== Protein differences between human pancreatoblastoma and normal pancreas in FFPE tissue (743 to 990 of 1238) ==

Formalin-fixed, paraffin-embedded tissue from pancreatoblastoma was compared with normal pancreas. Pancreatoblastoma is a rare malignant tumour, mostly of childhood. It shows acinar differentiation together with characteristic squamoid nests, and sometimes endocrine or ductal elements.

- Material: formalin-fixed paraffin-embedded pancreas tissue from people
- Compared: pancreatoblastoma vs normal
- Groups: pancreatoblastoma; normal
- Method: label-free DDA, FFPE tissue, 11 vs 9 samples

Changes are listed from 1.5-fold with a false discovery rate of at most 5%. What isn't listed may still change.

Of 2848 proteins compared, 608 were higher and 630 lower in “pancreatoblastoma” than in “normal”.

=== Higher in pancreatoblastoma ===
- MIF (Macrophage migration inhibitory factor) | 2x, 10/11 agree
- A1BG (Alpha-1B-glycoprotein) | 2x, 8/11 agree
- PAICS (Bifunctional phosphoribosylaminoimidazole carboxylase/phosphoribosylaminoimidazole succinocarboxamide synthetase) | 2x, 9/11 agree
- TARDBP (TAR DNA-binding protein 43) | 2x, 11/11 agree
- BGN (Biglycan) | 2x, 9/11 agree
- HEL-213 (Epididymis luminal protein 213) | 2x, 10/11 agree
- GMPS (GMP synthase [glutamine-hydrolyzing]) | 2x, 10/11 agree
- GRB2 (Growth factor receptor-bound protein 2) | 2x, 11/11 agree
- CPSF2 (Cleavage and polyadenylation specificity factor subunit 2) | 2x, 9/9 agree
- HNRNPA2B1 (Heterogeneous nuclear ribonucleoproteins A2/B1) | 2x, 11/11 agree
- PFN1 (Profilin-1) | 2x, 11/11 agree
- H1-5 (Histone H1.5) | 2x, 10/11 agree
- CSTF2T (Cleavage stimulation factor subunit 2 tau variant) | 2x, 10/10 agree
- PTGES3 (Prostaglandin E synthase 3) | 2x, 11/11 agree
- RAVER1 (Ribonucleoprotein PTB-binding 1) | 2x, 11/11 agree
- TIPRL (TIP41-like protein) | 2x, 9/9 agree
- SSB (Lupus La protein) | 2x, 10/11 agree
- GBA1 (Lysosomal acid glucosylceramidase) | 2x, 10/10 agree
- PTBP1 (Polypyrimidine tract-binding protein 1) | 2x, 11/11 agree
- NHLRC3 (NHL repeat-containing protein 3) | 2x, 10/10 agree
- NLN (Neurolysin, mitochondrial) | 2x, 10/10 agree
- RAP1GDS1 (Rap1 GTPase-GDP dissociation stimulator 1) | 2x, 10/10 agree
- SFXN3 (Sideroflexin-3) | 2x, 11/11 agree
- SAP18 (Histone deacetylase complex subunit SAP18) | 2x, 9/9 agree
- C9 (Complement component C9) | 2x, 11/11 agree
- PRKDC (DNA-dependent protein kinase catalytic subunit) | 2x, 11/11 agree
- SCARB2 (Lysosome membrane protein 2) | 2x, 11/11 agree
- POLR2E (DNA-directed RNA polymerases I, II, and III subunit RPABC1) | 2x, 9/9 agree
- CAPRIN1 (Caprin-1) | 2x, 10/10 agree
- TP53I3 (Quinone oxidoreductase PIG3) | 2x, 11/11 agree
- BSG (Basigin) | 2x, 11/11 agree
- SF3B3 (Splicing factor 3B subunit 3) | 2x, 11/11 agree
- TBL1XR1 (F-box-like/WD repeat-containing protein TBL1XR1) | 2x, 10/10 agree
- DEK (Protein DEK) | 2x, 9/10 agree
- PPM1G (Protein phosphatase 1G) | 2x, 10/10 agree
- PRPF40A (Pre-mRNA-processing factor 40 homolog A) | 2x, 10/10 agree
- SNX12 (Sorting nexin-12) | 2x, 11/11 agree
- POLR2C (DNA-directed RNA polymerase II subunit RPB3) | 1.9x, 8/8 agree
- YWHAZ (14-3-3 protein zeta/delta) | 1.9x, 11/11 agree
- RAB11B (Ras-related protein Rab-11B) | 1.9x, 11/11 agree
- RCC1 (Regulator of chromosome condensation) | 1.9x, 10/11 agree
- ILF3 (Interleukin enhancer-binding factor 3) | 1.9x, 11/11 agree
- HNRNPL (Heterogeneous nuclear ribonucleoprotein L) | 1.9x, 11/11 agree
- ARPC4 (Actin-related protein 2/3 complex subunit 4) | 1.9x, 11/11 agree
- SSBP1 (Single-stranded DNA-binding protein, mitochondrial) | 1.9x, 10/11 agree
- TNPO3 (Transportin-3) | 1.9x, 10/11 agree
- STAU1 (Double-stranded RNA-binding protein Staufen homolog 1) | 1.9x, 10/11 agree
- ENO1 (Alpha-enolase) | 1.9x, 10/11 agree
- EXOSC8 (Exosome complex component RRP43) | 1.9x, 7/8 agree
- USP5 (Ubiquitin carboxyl-terminal hydrolase 5) | 1.9x, 11/11 agree
- H1-10 (Histone H1.10) | 1.9x, 10/11 agree
- INTS3 (Integrator complex subunit 3) | 1.9x, 9/9 agree
- MAT2B (Methionine adenosyltransferase 2 subunit beta) | 1.9x, 9/9 agree
- SMARCD2 (SWI/SNF-related matrix-associated actin-dependent regulator of chromatin subfamily D member 2) | 1.9x, 10/10 agree
- DNAJB1 (DnaJ homolog subfamily B member 1) | 1.9x, 11/11 agree
- SYMPK (Symplekin) | 1.9x, 9/10 agree
- PMPCB (Mitochondrial-processing peptidase subunit beta) | 1.9x, 10/10 agree
- ESYT2 (Extended synaptotagmin-2) | 1.9x, 11/11 agree
- ACIN1 (Apoptotic chromatin condensation inducer in the nucleus) | 1.9x, 10/11 agree
- DHX9 (ATP-dependent RNA helicase A) | 1.9x, 11/11 agree
- SF3B4 (Splicing factor 3B subunit 4) | 1.9x, 10/10 agree
- SNU13 (NHP2-like protein 1) | 1.9x, 11/11 agree
- TXNRD1 (Thioredoxin reductase 1, cytoplasmic) | 1.9x, 10/11 agree
- CNOT11 (CCR4-NOT transcription complex subunit 11) | 1.9x, 9/9 agree
- HNRNPH2 (Heterogeneous nuclear ribonucleoprotein H2) | 1.9x, 10/10 agree
- PON2 (Serum paraoxonase/arylesterase 2) | 1.9x, 9/10 agree
- RPA3 (Replication protein A 14 kDa subunit) | 1.9x, 9/9 agree
- BOLA2 (BolA-like protein 2) | 1.9x, 10/10 agree
- DPYSL2 (Dihydropyrimidinase-related protein 2) | 1.9x, 10/11 agree
- CAD (Multifunctional protein CAD) | 1.9x, 10/11 agree
- DDX17 (Probable ATP-dependent RNA helicase DDX17) | 1.9x, 11/11 agree
- CHMP4B (Charged multivesicular body protein 4b) | 1.9x, 10/10 agree
- SEPHS1 (Selenide, water dikinase 1) | 1.9x, 11/11 agree
- PNP (Purine nucleoside phosphorylase) | 1.9x, 11/11 agree
- BACC1 (BPTF-associated chromatin complex component 1) | 1.9x, 9/9 agree
- ADRM1 (Proteasomal ubiquitin receptor ADRM1) | 1.9x, 10/10 agree
- ITPA (Inosine triphosphate pyrophosphatase) | 1.8x, 9/9 agree
- BCLAF1 (Bcl-2-associated transcription factor 1) | 1.8x, 9/10 agree
- CAPG (Macrophage-capping protein) | 1.8x, 9/11 agree
- ARHGEF1 (Rho guanine nucleotide exchange factor 1) | 1.8x, 10/10 agree
- HNRNPK (Heterogeneous nuclear ribonucleoprotein K) | 1.8x, 11/11 agree
- U2AF2 (Splicing factor U2AF 65 kDa subunit) | 1.8x, 11/11 agree
- PFN2 (Profilin-2) | 1.8x, 10/11 agree
- SLC25A13 (Electrogenic aspartate/glutamate antiporter SLC25A13, mitochondrial) | 1.8x, 10/11 agree
- H2AC14/H2AC12/H2AJ/… (Histone H2A type 1-J) | 1.8x, 11/11 agree
- MOB1A/MOB1B (MOB kinase activator 1A) | 1.8x, 10/10 agree
- LSM2 (U6 snRNA-associated Sm-like protein LSm2) | 1.8x, 10/10 agree
- RO60 (RNA-binding protein RO60) | 1.8x, 9/11 agree
- RHEB (GTP-binding protein Rheb) | 1.8x, 9/11 agree
- TGFBI (Transforming growth factor-beta-induced protein ig-h3) | 1.8x, 9/11 agree
- VAMP8 (Vesicle-associated membrane protein 8) | 1.8x, 9/10 agree
- H2BC21/H2BC3/H2BC17/… (Histone H2B type 2-E) | 1.8x, 10/11 agree
- H4C1 (Histone H4) | 1.8x, 11/11 agree
- CCAR1 (Cell division cycle and apoptosis regulator protein 1) | 1.8x, 10/10 agree
- BUB3 (Mitotic checkpoint protein BUB3) | 1.8x, 11/11 agree
- GNL1 (Guanine nucleotide-binding protein-like 1) | 1.8x, 10/10 agree
- POLR1C (DNA-directed RNA polymerases I and III subunit RPAC1) | 1.8x, 10/10 agree
- SERPINA1 (Alpha-1-antitrypsin) | 1.8x, 8/11 agree
- GAPDH (Glyceraldehyde-3-phosphate dehydrogenase) | 1.8x, 10/11 agree
- ARHGDIB (Rho GDP-dissociation inhibitor 2) | 1.8x, 10/11 agree
- PLIN3 (Perilipin-3) | 1.8x, 10/11 agree
- CDC5L (Cell division cycle 5-like protein) | 1.8x, 11/11 agree
- HSP90AB1 (Heat shock protein HSP 90-beta) | 1.8x, 10/11 agree
- NTPCR (Cancer-related nucleoside-triphosphatase) | 1.8x, 10/10 agree
- KPNA4 (Importin subunit alpha-3) | 1.8x, 9/10 agree
- SRRM1 (Serine/arginine repetitive matrix protein 1) | 1.8x, 10/10 agree
- ORM1 (Alpha-1-acid glycoprotein 1) | 1.8x, 10/11 agree
- TNPO2 (Transportin-2) | 1.8x, 10/10 agree
- DARS2 (Aspartate--tRNA ligase, mitochondrial) | 1.8x, 7/9 agree
- NUP35 (Nucleoporin NUP35) | 1.8x, 11/11 agree
- TUBB2B (Tubulin beta-2B chain) | 1.8x, 11/11 agree
- RUVBL1 (RuvB-like 1) | 1.8x, 10/11 agree
- FUBP1 (Far upstream element-binding protein 1) | 1.7x, 11/11 agree
- C5 (Complement C5) | 1.7x, 7/9 agree
- DDX39B (Spliceosome RNA helicase DDX39B) | 1.7x, 11/11 agree
- SUB1 (Activated RNA polymerase II transcriptional coactivator p15) | 1.7x, 11/11 agree
- TIAL1 (Nucleolysin TIAR) | 1.7x, 11/11 agree
- MRPL37 (Large ribosomal subunit protein mL37) | 1.7x, 10/10 agree
- DTD1 (D-aminoacyl-tRNA deacylase 1) | 1.7x, 9/10 agree
- COX6C (Cytochrome c oxidase subunit 6C) | 1.7x, 8/9 agree
- PCBP2 (Poly(rC)-binding protein 2) | 1.7x, 10/11 agree
- DDX6 (Probable ATP-dependent RNA helicase DDX6) | 1.7x, 11/11 agree
- PAK2 (Serine/threonine-protein kinase PAK 2) | 1.7x, 10/10 agree
- RAB8B (Ras-related protein Rab-8B) | 1.7x, 7/8 agree

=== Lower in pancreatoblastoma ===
- MYDGF (Myeloid-derived growth factor) | 2x, 11/11 agree
- SLC25A22 (Mitochondrial glutamate carrier 1) | 2x, 11/11 agree
- WNK2 (Serine/threonine-protein kinase WNK2) | 2x, 2/2 agree
- GCDH (Glutaryl-CoA dehydrogenase, mitochondrial) | 2x, 10/10 agree
- MAN2A1 (Alpha-mannosidase 2) | 2x, 10/10 agree
- GATD3 (Glutamine amidotransferase class 1 domain containing 3) | 2x, 10/10 agree
- TMED10 (Transmembrane emp24 domain-containing protein 10) | 2x, 11/11 agree
- UGGT1 (UDP-glucose:glycoprotein glucosyltransferase 1) | 2x, 10/11 agree
- GOLGA3 (Golgin subfamily A member 3) | 2x, 8/8 agree
- CYP20A1 (Cytochrome P450 20A1) | 2x, 9/9 agree
- MLEC (Malectin) | 2x, 10/11 agree
- KRT8 (Keratin, type II cytoskeletal 8) | 2x, 11/11 agree
- FARSB (Phenylalanine--tRNA ligase beta subunit) | 2x, 11/11 agree
- RAB27A (Ras-related protein Rab-27A) | 2x, 9/10 agree
- EIF2B5 (Translation initiation factor eIF2B subunit epsilon) | 2x, 7/8 agree
- PGRMC2 (Membrane-associated progesterone receptor component 2) | 2x, 11/11 agree
- SOD2 (Superoxide dismutase [Mn], mitochondrial) | 2x, 9/11 agree
- EEF1A1 (Elongation factor 1-alpha 1) | 2x, 11/11 agree
- SDHA (Succinate dehydrogenase [ubiquinone] flavoprotein subunit, mitochondrial) | 2x, 11/11 agree
- RPL9 (Large ribosomal subunit protein uL6) | 2x, 11/11 agree
- SDHB (Succinate dehydrogenase [ubiquinone] iron-sulfur subunit, mitochondrial) | 2x, 9/9 agree
- SCAMP2 (Secretory carrier-associated membrane protein 2) | 2x, 9/9 agree
- MCCC2 (Methylcrotonoyl-CoA carboxylase beta chain, mitochondrial) | 2x, 10/10 agree
- IDH2 (Isocitrate dehydrogenase [NADP], mitochondrial) | 2x, 11/11 agree
- MPC2 (Mitochondrial pyruvate carrier 2) | 2x, 6/6 agree
- RPS13 (Small ribosomal subunit protein uS15) | 2x, 11/11 agree
- NFKB2 (Nuclear factor NF-kappa-B p100 subunit) | 2x, 7/7 agree
- IARS1 (Isoleucine--tRNA ligase, cytoplasmic) | 2x, 11/11 agree
- COASY (Bifunctional coenzyme A synthase) | 2x, 11/11 agree
- MMUT (Methylmalonyl-CoA mutase, mitochondrial) | 1.9x, 10/10 agree
- UQCRH (Cytochrome b-c1 complex subunit 6, mitochondrial) | 1.9x, 11/11 agree
- PTRH2 (Peptidyl-tRNA hydrolase 2, mitochondrial) | 1.9x, 8/8 agree
- TMEM87A (Transmembrane protein 87A) | 1.9x, 4/5 agree
- GOLGB1 (Golgin subfamily B member 1) | 1.9x, 8/8 agree
- CD81 (CD81 antigen) | 1.9x, 7/7 agree
- RPL21 (Large ribosomal subunit protein eL21) | 1.9x, 11/11 agree
- NDUFA4 (Cytochrome c oxidase subunit NDUFA4) | 1.9x, 8/10 agree
- PPA2 (Inorganic pyrophosphatase 2, mitochondrial) | 1.9x, 9/9 agree
- ABHD10 (Palmitoyl-protein thioesterase ABHD10, mitochondrial) | 1.9x, 9/10 agree
- SUCLA2 (Succinyl-CoA ligase subunit beta) | 1.9x, 10/10 agree
- GLTP (Glycolipid transfer protein) | 1.9x, 8/8 agree
- YBX3 (Y-box-binding protein 3) | 1.9x, 10/11 agree
- ECI1 (Enoyl-CoA delta isomerase 1, mitochondrial) | 1.9x, 10/11 agree
- RPL23A (Large ribosomal subunit protein uL23) | 1.9x, 11/11 agree
- ALDH3A2 (Aldehyde dehydrogenase family 3 member A2) | 1.9x, 9/11 agree
- NDUFC2/NDUFC2-KCTD14 (NADH dehydrogenase [ubiquinone] 1 subunit C2) | 1.9x, 8/8 agree
- KARS1 (Lysine--tRNA ligase) | 1.9x, 11/11 agree
- RPS3A (Small ribosomal subunit protein eS1) | 1.9x, 11/11 agree
- TMED3 (Transmembrane emp24 domain-containing protein 3) | 1.9x, 9/11 agree
- MPDU1 (Mannose-P-dolichol utilization defect 1 protein) | 1.9x, 7/8 agree
- QDPR (Dihydropteridine reductase) | 1.9x, 10/11 agree
- HADHA (Trifunctional enzyme subunit alpha, mitochondrial) | 1.9x, 11/11 agree
- RPL10A (Large ribosomal subunit protein uL1) | 1.9x, 11/11 agree
- UQCR10 (Cytochrome b-c1 complex subunit 9) | 1.9x, 8/8 agree
- GGT1/GGT3P/GGT2P (Glutathione hydrolase 1 proenzyme) | 1.9x, 6/7 agree
- RDX (Radixin) | 1.9x, 10/11 agree
- CMPK1 (UMP-CMP kinase) | 1.9x, 11/11 agree
- Q9NXW1 (Translationally-controlled tumor protein) | 1.9x, 9/9 agree
- CAVIN1 (Caveolae-associated protein 1) | 1.9x, 7/9 agree
- RETSAT (All-trans-retinol 13,14-reductase) | 1.9x, 9/9 agree
- RNPEP (Aminopeptidase B) | 1.9x, 10/11 agree
- GPT2 (Alanine aminotransferase 2) | 1.9x, 2/2 agree
- EIF2B2 (Translation initiation factor eIF2B subunit beta) | 1.9x, 9/10 agree
- CANX (Calnexin) | 1.9x, 11/11 agree
- TIMM10 (Mitochondrial import inner membrane translocase subunit Tim10) | 1.9x, 8/9 agree
- ND4 (NADH-ubiquinone oxidoreductase chain 4) | 1.9x, 10/10 agree
- HSP90B1 (Endoplasmin) | 1.9x, 11/11 agree
- COX5A (Cytochrome c oxidase subunit 5A, mitochondrial) | 1.9x, 11/11 agree
- ATL3 (Atlastin-3) | 1.9x, 11/11 agree
- RPS27L (Ribosomal protein eS27-like) | 1.9x, 11/11 agree
- ARF4 (ADP-ribosylation factor 4) | 1.9x, 11/11 agree
- DKFZp686A01208 (Uncharacterized protein DKFZp686A01208) | 1.9x, 8/9 agree
- AZGP1 (Zinc-alpha-2-glycoprotein) | 1.9x, 11/11 agree
- RPLP2 (Large ribosomal subunit protein P2) | 1.9x, 11/11 agree
- TST (Thiosulfate sulfurtransferase) | 1.9x, 11/11 agree
- EIF2B3 (Translation initiation factor eIF2B subunit gamma) | 1.9x, 9/9 agree
- FAM98C (Protein FAM98C) | 1.8x, 5/5 agree
- POLE3 (DNA polymerase epsilon subunit 3) | 1.8x, 7/8 agree
- GFM1 (Elongation factor G, mitochondrial) | 1.8x, 9/9 agree
- IVD (Isovaleryl-CoA dehydrogenase, mitochondrial) | 1.8x, 9/10 agree
- COX5B (Cytochrome c oxidase subunit 5B, mitochondrial) | 1.8x, 8/9 agree
- LARP1 (La-related protein 1) | 1.8x, 10/11 agree
- APOOL (MICOS complex subunit MIC27) | 1.8x, 7/7 agree
- EHD2 (EH domain-containing protein 2) | 1.8x, 10/11 agree
- ACADVL (Very long-chain specific acyl-CoA dehydrogenase, mitochondrial) | 1.8x, 10/11 agree
- ACLY (ATP-citrate synthase) | 1.8x, 10/11 agree
- SEC13 (Protein SEC13 homolog) | 1.8x, 11/11 agree
- PRXL2A (Peroxiredoxin-like 2A) | 1.8x, 9/11 agree
- PDIA3 (Protein disulfide-isomerase A3) | 1.8x, 11/11 agree
- NDUFB10 (NADH dehydrogenase [ubiquinone] 1 beta subcomplex subunit 10) | 1.8x, 11/11 agree
- RPL4 (Large ribosomal subunit protein uL4) | 1.8x, 11/11 agree
- ARPIN (Arpin) | 1.8x, 5/5 agree
- AUH (Methylglutaconyl-CoA hydratase, mitochondrial) | 1.8x, 7/7 agree
- PHPT1 (14 kDa phosphohistidine phosphatase) | 1.8x, 11/11 agree
- ALG9 (Alpha-1,2-mannosyltransferase ALG9) | 1.8x, 4/4 agree
- RPL13A/RPL13AP3 (Large ribosomal subunit protein uL13) | 1.8x, 10/11 agree
- PPIP5K2/PPIP5K1 (Inositol hexakisphosphate and diphosphoinositol-pentakisphosphate kinase 2) | 1.8x, 7/7 agree
- WDR37 (WD repeat-containing protein 37) | 1.8x, 9/9 agree
- NBAS (NBAS subunit of NRZ tethering complex) | 1.8x, 7/8 agree
- FAHD2A (Oxaloacetate tautomerase FAHD2A, mitochondrial) | 1.8x, 9/9 agree
- ABCE1 (ATP-binding cassette sub-family E member 1) | 1.8x, 9/10 agree
- SLC25A1 (Tricarboxylate transport protein, mitochondrial) | 1.8x, 11/11 agree
- COPZ1 (Coatomer subunit zeta-1) | 1.8x, 9/9 agree
- RPS25 (Small ribosomal subunit protein eS25) | 1.8x, 11/11 agree
- SEC23IP (SEC23-interacting protein) | 1.8x, 8/10 agree
- ACBD3 (Golgi resident protein GCP60) | 1.8x, 8/9 agree
- RPL39P5/RPL39 (Putative ribosomal protein eL39-like 5) | 1.8x, 10/11 agree
- RPS19 (Small ribosomal subunit protein eS19) | 1.8x, 11/11 agree
- GALNT2 (Polypeptide N-acetylgalactosaminyltransferase 2) | 1.8x, 11/11 agree
- VAC14 (Protein VAC14 homolog) | 1.8x, 10/10 agree
- PEBP1 (Phosphatidylethanolamine-binding protein 1) | 1.8x, 10/11 agree
- MAGT1 (Dolichyl-diphosphooligosaccharide--protein glycosyltransferase subunit MAGT1) | 1.8x, 11/11 agree
- UQCRC2 (Cytochrome b-c1 complex subunit 2, mitochondrial) | 1.8x, 11/11 agree
- FECH (Ferrochelatase, mitochondrial) | 1.8x, 9/9 agree
- TMED2 (Transmembrane emp24 domain-containing protein 2) | 1.8x, 11/11 agree
- NADK2 (NAD kinase 2, mitochondrial) | 1.8x, 9/10 agree
- CLINT1 (Clathrin interactor 1) | 1.8x, 10/11 agree
- AP3B1 (AP-3 complex subunit beta-1) | 1.8x, 11/11 agree
- EEF1D (Elongation factor 1-delta) | 1.8x, 11/11 agree
- AP1M2 (AP-1 complex subunit mu-2) | 1.8x, 5/6 agree
- PNPO (Pyridoxine-5'-phosphate oxidase) | 1.8x, 11/11 agree
- AP1B1 (AP-1 complex subunit beta-1) | 1.7x, 11/11 agree
- RPL10 (Large ribosomal subunit protein uL16) | 1.7x, 10/11 agree
- PPOX (Protoporphyrinogen oxidase) | 1.7x, 8/9 agree